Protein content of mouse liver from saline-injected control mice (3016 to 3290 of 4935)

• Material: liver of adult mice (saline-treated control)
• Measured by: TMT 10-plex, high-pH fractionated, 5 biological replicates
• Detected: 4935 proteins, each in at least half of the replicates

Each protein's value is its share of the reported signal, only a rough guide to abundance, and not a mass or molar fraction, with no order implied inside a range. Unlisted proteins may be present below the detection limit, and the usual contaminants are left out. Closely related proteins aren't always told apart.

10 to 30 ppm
• Abca1, Phospholipid-transporting ATPase ABCA1
• Abcb1a/Abcb1b, ATP-dependent translocase ABCB1
• Abhd3, Phospholipase ABHD3
• Acmsd, 2-amino-3-carboxymuconate-6-semialdehyde decarboxylase
• Acnat2, Acyl-coenzyme A amino acid N-acyltransferase 2
• Adck5, Uncharacterized aarF domain-containing protein kinase 5
• Add3, Gamma-adducin
• Adnp, Activity-dependent neuroprotector homeobox protein
• Adprh, ADP-ribosylhydrolase ARH1
• Agfg1, Arf-GAP domain and FG repeat-containing protein 1
• Agt, Angiotensinogen
• Ahctf1, Protein ELYS
• Akr1c18, Aldo-keto reductase family 1 member C18
• Ankrd17, Ankyrin repeat domain-containing protein 17
• Ap3m1, AP-3 complex subunit mu-1
• Apcs, Serum amyloid P-component
• Apoc3, Apolipoprotein C-III
• Appl1, DCC-interacting protein 13-alpha
• Arfgap3, ADP-ribosylation factor GTPase-activating protein 3
• Arhgef12, Rho guanine nucleotide exchange factor 12
• Arhgef7, Rho guanine nucleotide exchange factor 7
• Arih1, E3 ubiquitin-protein ligase ARIH1
• Arl3, ADP-ribosylation factor-like protein 3
• Arl6ip1, ADP-ribosylation factor-like protein 6-interacting protein 1
• Arl8a, ADP-ribosylation factor-like protein 8A
• Armc10, Armadillo repeat-containing protein 10
• Arvcf, Splicing regulator ARVCF
• Ascc2, Activating signal cointegrator 1 complex subunit 2
• Atg5, Autophagy protein 5
• Atp2a1, Sarcoplasmic/endoplasmic reticulum calcium ATPase 1
• Atp7b, Copper-transporting ATPase 2
• Atxn7l3b, Ataxin-7-like protein 3B
• Bccip, BRCA2 and CDKN1A-interacting protein
• Bnip3l, BCL2/adenovirus E1B 19 kDa protein-interacting protein 3-like
• Bola1, BolA-like protein 1
• Brox, BRO1 domain-containing protein BROX
• Bzw2, eIF5-mimic protein 1
• C1galt1, Glycoprotein-N-acetylgalactosamine 3-beta-galactosyltransferase 1
• C1rl, Complement C1r subcomponent-like protein
• C2cd2l, Phospholipid transfer protein C2CD2L
• Cavin1, Caveolae-associated protein 1
• Ccdc12, Coiled-coil domain-containing protein 12
• Ccdc6, Coiled-coil domain-containing protein 6
• Cd302, CD302 antigen
• Cd99l2, CD99 antigen-like protein 2
• Cdc73, Parafibromin
• Cdh5, Cadherin-5
• Cnbp, CCHC-type zinc finger nucleic acid binding protein
• Cnot11, CCR4-NOT transcription complex subunit 11
• Cog1, Conserved oligomeric Golgi complex subunit 1
• Cog3, Conserved oligomeric Golgi complex subunit 3
• Cog4, Conserved oligomeric Golgi complex subunit 4
• Cog5, Conserved oligomeric Golgi complex subunit 5
• Commd1, COMM domain-containing protein 1
• Commd10, COMM domain-containing protein 10
• Commd3, COMM domain-containing protein 3
• Commd6, COMM domain-containing protein 6
• Cops8, COP9 signalosome complex subunit 8
• Copz1, Coatomer subunit zeta-1
• Coq4, Ubiquinone biosynthesis protein COQ4 homolog, mitochondrial
• Cox16, Cytochrome c oxidase assembly protein COX16 homolog, mitochondrial
• Creld1, Protein disulfide isomerase Creld1
• Crocc, Rootletin
• Ctso, Cathepsin O
• Ctss, Cathepsin S
• Cutc, Copper homeostasis protein cutC homolog
• Cyp7b1, Cytochrome P450 7B1
• Dcaf8, DDB1- and CUL4-associated factor 8
• Ddx18, ATP-dependent RNA helicase DDX18
• Ddx42, ATP-dependent RNA helicase DDX42
• Dhx36, ATP-dependent DNA/RNA helicase DHX36
• Dnph1, 5-hydroxymethyl-dUMP N-hydrolase
• Dnttip2, Deoxynucleotidyltransferase terminal-interacting protein 2
• Dync1li2, Cytoplasmic dynein 1 light intermediate chain 2
• Edc4, Enhancer of mRNA-decapping protein 4
• Eif6, Eukaryotic translation initiation factor 6
• Elmo3, Engulfment and cell motility protein 3
• Eml1, Echinoderm microtubule-associated protein-like 1
• Engase, Cytosolic endo-beta-N-acetylglucosaminidase
• Erlec1, Endoplasmic reticulum lectin 1
• Ero1a, ERO1-like protein alpha
• Exoc1, Exocyst complex component 1
• Exoc4, Exocyst complex component 4
• Exoc8, Exocyst complex component 8
• Fam210a, Protein FAM210A
• Fam3c, Protein FAM3C
• Fam83h, Protein FAM83H
• Fcer1g, High affinity immunoglobulin epsilon receptor subunit gamma
• Fn3k, Fructosamine-3-kinase
• Fnta, Protein farnesyltransferase/geranylgeranyltransferase type-1 subunit alpha
• Frg1, Protein FRG1
• Gatb, Glutamyl-tRNA(Gln) amidotransferase subunit B, mitochondrial
• Gatd1, Glutamine amidotransferase-like class 1 domain-containing protein 1
• Gcc1, GRIP and coiled-coil domain-containing protein 1
• Gdap2, Ganglioside-induced differentiation-associated protein 2
• Get4, Golgi to ER traffic protein 4 homolog
• Gfer, FAD-linked sulfhydryl oxidase ALR
• Glrx5, Glutaredoxin-related protein 5, mitochondrial
• Gltpd2, Glycolipid transfer protein domain-containing protein 2
• Gpat4, Glycerol-3-phosphate acyltransferase 4
• Grsf1, G-rich sequence factor 1
• Guf1, Translation factor Guf1, mitochondrial
• Habp2, Factor VII-activating protease
• Hccs, Holocytochrome c-type synthase
• Heatr5a, HEAT repeat-containing protein 5A
• Hikeshi, Protein Hikeshi
• Hmgb3, High mobility group protein B3
• Hypk, Huntingtin-interacting protein K
• Inf2, Inverted formin-2
• Inpp5b, Type II inositol 1,4,5-trisphosphate 5-phosphatase
• Ipo9, Importin-9
• Itprid2, Protein ITPRID2
• Itsn2, Intersectin-2
• Klkb1, Plasma kallikrein
• Lgals3bp, Galectin-3-binding protein
• Llgl2, LLGL scribble cell polarity complex component 2
• Lsm6, U6 snRNA-associated Sm-like protein LSm6
• Lsp1, Lymphocyte-specific protein 1
• Lztfl1, Leucine zipper transcription factor-like protein 1
• Magix, PDZ domain-containing protein MAGIX
• Man2b2, Epididymis-specific alpha-mannosidase
• Map3k19, Mitogen-activated protein kinase kinase kinase 19
• Mark3, MAP/microtubule affinity-regulating kinase 3
• Mboat7, Membrane-bound acylglycerophosphatidylinositol O-acyltransferase MBOAT7
• Mcee, Methylmalonyl-CoA epimerase, mitochondrial
• Metap1, Methionine aminopeptidase 1
• Mfsd4b1, Sodium-dependent glucose transporter 1A
• Mgat2, Alpha-1,6-mannosyl-glycoprotein 2-beta-N-acetylglucosaminyltransferase
• Mgat3, Beta-1,4-mannosyl-glycoprotein 4-beta-N-acetylglucosaminyltransferase
• Mid1ip1, Mid1-interacting protein 1
• Mif4gd, MIF4G domain-containing protein
• Mmgt1, ER membrane protein complex subunit 5
• Mms19, MMS19 nucleotide excision repair protein homolog
• Mob2, MOB kinase activator 2
• Mocs3, Adenylyltransferase and sulfurtransferase MOCS3
• Mrpl34, Large ribosomal subunit protein bL34m
• Mrpl50, Large ribosomal subunit protein mL50
• Mrpl57, Large ribosomal subunit protein mL63
• Mrps15, Small ribosomal subunit protein uS15m
• Mrps25, Small ribosomal subunit protein mS25
• Msr1, Macrophage scavenger receptor types I and II
• Mtfp1, Mitochondrial fission process protein 1
• Mtmr4/Mtmr3, Phosphatidylinositol-3,5-bisphosphate 3-phosphatase MTMR4
• Mtnd1, NADH-ubiquinone oxidoreductase chain 1
• Mtnd4, NADH-ubiquinone oxidoreductase chain 4
• Mtnd5, NADH-ubiquinone oxidoreductase chain 5
• Mtpap, Poly(A) RNA polymerase, mitochondrial
• Nars2, Asparaginyl-tRNA synthetase
• Ndrg1, Protein NDRG1
• Nectin2, Nectin-2
• Nfkb1, Nuclear factor NF-kappa-B p105 subunit
• Nhlrc3, NHL repeat-containing protein 3
• Nudt14, Uridine diphosphate glucose pyrophosphatase NUDT14
• Nudt8, Mitochondrial coenzyme A diphosphatase NUDT8
• Nufip2, FMR1-interacting protein NUFIP2
• Nup133, Nuclear pore complex protein Nup133
• Ocln, Occludin
• Opa3, Optic atrophy 3 protein homolog
• Optn, Optineurin
• Osbpl11, Oxysterol-binding protein-related protein 11
• Osbpl9, Oxysterol-binding protein-related protein 9
• Otulin, Ubiquitin thioesterase otulin
• Paip2b/Paip2, Polyadenylate-binding protein-interacting protein 2B
• Pank4, 4'-phosphopantetheine phosphatase
• Papss1, Bifunctional 3'-phosphoadenosine 5'-phosphosulfate synthase 1
• Pcmtd1, Protein-L-isoaspartate O-methyltransferase domain-containing protein 1
• Pde3b, cGMP-inhibited 3',5'-cyclic phosphodiesterase 3B
• Pdzd11, PDZ domain-containing protein 11
• Pea15, Astrocytic phosphoprotein PEA-15
• Pgm5, Phosphoglucomutase-like protein 5
• Phldb2, Pleckstrin homology-like domain family B member 2
• Pik3r4, Phosphoinositide 3-kinase regulatory subunit 4
• Pitpnc1, Cytoplasmic phosphatidylinositol transfer protein 1
• Plekha7, Pleckstrin homology domain-containing family A member 7
• Plrg1, Pleiotropic regulator 1
• Pnkd, Probable thioesterase PNKD
• Poldip3, Polymerase delta-interacting protein 3
• Polr2g, DNA-directed RNA polymerase II subunit RPB7
• Ppfia3, Liprin-alpha-3
• Ppip5k2, Inositol hexakisphosphate and diphosphoinositol-pentakisphosphate kinase 2
• Ppm1k, Protein phosphatase Mn(2+)-dependent 1K
• Ppme1, Protein phosphatase methylesterase 1
• Ppp1r11, E3 ubiquitin-protein ligase PPP1R11
• Prkra, Interferon-inducible double-stranded RNA-dependent protein kinase activator A
• Prorsd1, Prolyl-tRNA synthetase associated domain-containing protein 1
• Psmd10, 26S proteasome non-ATPase regulatory subunit 10
• Pspc1, Paraspeckle component 1
• Ptpn12, Tyrosine-protein phosphatase non-receptor type 12
• Ptpn9, Tyrosine-protein phosphatase non-receptor type 9
• Pygm, Glycogen phosphorylase, muscle form
• Rab21, Ras-related protein Rab-21
• Rab35, Ras-related protein Rab-35
• Rab4a, Ras-related protein Rab-4A
• Ranbp10, Ran-binding protein 10
• Rasip1, Ras-interacting protein 1
• Rbbp7, Histone-binding protein RBBP7
• Rbp4, Retinol-binding protein 4
• Rbx1, E3 ubiquitin-protein ligase RBX1
• Reep3, Receptor expression-enhancing protein 3
• Relch, RAB11-binding protein RELCH
• Retreg2, Reticulophagy regulator 2
• Rhot1, Mitochondrial Rho GTPase 1
• Rhot2, Mitochondrial Rho GTPase 2
• Rilp, Rab-interacting lysosomal protein
• Rimoc1, RAB7A-interacting MON1-CCZ1 complex subunit 1
• Rnf114, E3 ubiquitin-protein ligase RNF114
• Rp2, Protein XRP2
• Rpa1, Replication protein A 70 kDa DNA-binding subunit
• Rptor, Regulatory-associated protein of mTOR
• Rrm1, Ribonucleoside-diphosphate reductase large subunit
• Rtn3, Reticulon-3
• Rufy3, Protein RUFY3
• Samd9l, Sterile alpha motif domain-containing protein 9-like
• Sars2, Serine--tRNA ligase, mitochondrial
• Sdf2l1, Stromal cell-derived factor 2-like protein 1
• Sdhaf2, Succinate dehydrogenase assembly factor 2, mitochondrial
• Sdhaf4, Succinate dehydrogenase assembly factor 4, mitochondrial
• Sirt3, NAD-dependent protein deacetylase sirtuin-3
• Slc16a7, Monocarboxylate transporter 2
• Slc25a44, Solute carrier family 25 member 44
• Slc38a10, Solute carrier family 38 member 10
• Slc6a13, Sodium- and chloride-dependent GABA transporter 2
• Slco1a4, Solute carrier organic anion transporter family member 1A4
• Smim12, Small integral membrane protein 12
• Smpd2, Sphingomyelin phosphodiesterase 2
• Snrpe, Small nuclear ribonucleoprotein E
• Spcs1, Signal peptidase complex subunit 1
• Srgap2, SLIT-ROBO Rho GTPase-activating protein 2
• Srrm1, Serine/arginine repetitive matrix protein 1
• Srsf9, Serine/arginine-rich splicing factor 9
• Ssrp1, FACT complex subunit SSRP1
• Stat6, Signal transducer and transcription activator 6
• Strn3, Striatin-3
• Stx17, Syntaxin-17
• Stx18, Syntaxin-18
• Supt6h, Transcription elongation factor SPT6
• Susd2, Sushi domain-containing protein 2
• Syk, Tyrosine-protein kinase SYK
• Syne2, Nesprin-2
• Tbc1d15, TBC1 domain family member 15
• Tbcc, Tubulin-specific chaperone C
• Tcea3, Transcription elongation factor A protein 3
• Tdrd7, Tudor domain-containing protein 7
• Tefm, Transcription elongation factor, mitochondrial
• Tfrc, Transferrin receptor protein 1
• Them4, Acyl-coenzyme A thioesterase THEM4
• Thoc2, THO complex subunit 2
• Timmdc1, Complex I assembly factor TIMMDC1, mitochondrial
• Tjp3, Tight junction protein ZO-3
• Tm6sf2, Transmembrane 6 superfamily member 2
• Tnc, Tenascin
• Tor1a, Torsin-1A
• Trabd, TraB domain-containing protein
• Trappc6b, Trafficking protein particle complex subunit 6B
• Ttn, Titin
• Tubb6, Tubulin beta-6 chain
• Txndc15, Thioredoxin domain-containing protein 15
• Txndc9, Thioredoxin domain-containing protein 9
• Uap1l1, UDP-N-acetylhexosamine pyrophosphorylase-like protein 1
• Ube2g1, Ubiquitin-conjugating enzyme E2 G1
• Ublcp1, Ubiquitin-like domain-containing CTD phosphatase 1
• Ubr3, E3 ubiquitin-protein ligase UBR3
• Uck1, Uridine-cytidine kinase 1
• Ugt1a2, UDP-glucuronosyltransferase 1-2
• Unc45a, Protein unc-45 homolog A
• Uqcc1, Ubiquinol-cytochrome c reductase complex assembly factor 1
• Uqcc2, Ubiquinol-cytochrome c reductase complex assembly factor 2
• Vasp, Vasodilator-stimulated phosphoprotein
• Vav2, Guanine nucleotide exchange factor VAV2
• Vti1b, Vesicle transport through interaction with t-SNAREs homolog 1B
• Wdr33, pre-mRNA 3' end processing protein WDR33
• Xpot, Exportin-T
• Zc3h11a, Zinc finger CCCH domain-containing protein 11A
• Zc3h14, Zinc finger CCCH domain-containing protein 14
• Zranb2, Zinc finger Ran-binding domain-containing protein 2